Ragulator complex protein LAMTOR3 (A0A0D9SAH8), Chlorocebus sabaeus

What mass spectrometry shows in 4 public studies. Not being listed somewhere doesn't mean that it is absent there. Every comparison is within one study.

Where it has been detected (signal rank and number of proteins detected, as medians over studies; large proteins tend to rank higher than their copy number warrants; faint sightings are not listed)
COS-7 cells  no. 2200 of 7900 (1 study)
Vero E6 cells (Chlorocebus sabaeus with Severe acute respiratory syndrome coronavirus 2)  no. 2400 of 4400 (3 studies, 1200 to 3400)
Vero E6 cells  no. 3800 of 6100 (1 study)